**SPC2 (Signal peptidase complex subunit 2), Saccharomyces cerevisiae [Q04969]**

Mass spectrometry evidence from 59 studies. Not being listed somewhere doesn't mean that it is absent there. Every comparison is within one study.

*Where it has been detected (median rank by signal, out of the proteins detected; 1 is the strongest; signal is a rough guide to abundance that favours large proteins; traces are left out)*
cultured cells | rank 1600 of 3500 (48 studies, middle half 1300 to 1900)
colonies | rank 1400 of 2500 (1 study)
meiotic cells | rank 1800 of 2600 (1 study)

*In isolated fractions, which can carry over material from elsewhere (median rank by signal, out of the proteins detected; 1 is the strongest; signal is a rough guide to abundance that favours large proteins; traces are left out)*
cultured cells, ER membranes, Rtn1 immunoisolation | rank 170 of 1600 (1 study)
cultured cells, ER membranes, Elo3 immunoisolation | rank 360 of 2100 (1 study)
cultured cells, vacuolar membrane | rank 440 of 2600 (1 study)
cultured cells, carbonate-washed membranes | rank 510 of 2900 (1 study)
cultured cells, 6,000 g pellet | rank 630 of 4000 (1 study)
cultured cells, vacuoles | rank 530 of 2100 (1 study)
cultured cells, 1,000 g pellet | rank 760 of 3900 (1 study)
cultured cells, 3,000 g pellet | rank 810 of 3900 (1 study)
cultured cells, mitochondria | rank 770 of 3000 (3 studies, 610 to 880)
cultured cells, 12,000 g pellet | rank 940 of 3600 (1 study)

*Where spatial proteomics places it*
endoplasmic reticulum | yeast cells

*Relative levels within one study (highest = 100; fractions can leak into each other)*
fractions of cultured cells: ER membranes, Rtn1 immunoisolation 100, carbonate-washed membranes 23, crude membranes 10, whole 4
fractions of cultured cells: 6,000 g pellet 100, 3,000 g pellet 80, 1,000 g pellet 77, 12,000 g pellet 44, down to 24,000 g pellet 11

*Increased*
tunicamycin (4 h) vs untreated, in wild-type Saccharomyces cerevisiae cells grown in SCD medium: 1.7× (n=4)
tunicamycin (4 h) vs untreated, in rpn4 deletion cells, in wild-type Saccharomyces cerevisiae cells grown in SCD medium: 1.7× (n=4)
2 ug/ml tunicamycin (3 h) vs untreated, in whole-cell homogenate of Saccharomyces cerevisiae (strain SSY122) cells grown in SCD medium: 1.7× (n=3)
ethanol vs glucose as carbon source, wild type, in Saccharomyces cerevisiae cells: 1.7× (n=4)

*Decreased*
42 °C for 30 min vs 25 °C, in Saccharomyces cerevisiae cultures (total lysate): 3.5× (n=3)
42 °C for 30 min vs 25 °C, Hsf1-depleted Msn2/4-deleted cells, in Saccharomyces cerevisiae anchor-away strain cells: 1.6× (n=3)
pho81 deletion vs wild type, both under phosphate starvation, in Saccharomyces cerevisiae W303-derived yeast cells: 1.5× (n=3)
atg13 pho81 double deletion vs wild type, both under phosphate starvation, in Saccharomyces cerevisiae W303-derived yeast cells: 1.5× (n=3)
desiccated and rehydrated soluble fraction vs total lysate, in clarified lysate of Saccharomyces cerevisiae BY4742 cells from log-phase culture: 4.1× (n=3)

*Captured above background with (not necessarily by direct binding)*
ALFA-tagged Lcb1 pull-down vs untagged control pull-down, in anti-ALFA pull-downs from Saccharomyces cerevisiae cells: 2.5× (n=3)

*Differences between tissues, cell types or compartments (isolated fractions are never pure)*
Elo3-isolated ER membranes vs whole cell lysate, in Saccharomyces cerevisiae cells expressing Elo3 bait grown in SCD complete medium: 42× higher (n=3)
Rtn1-isolated ER membranes vs whole cell lysate, in Saccharomyces cerevisiae cells expressing Rtn1 bait grown in SCD complete medium: 30× higher (n=3)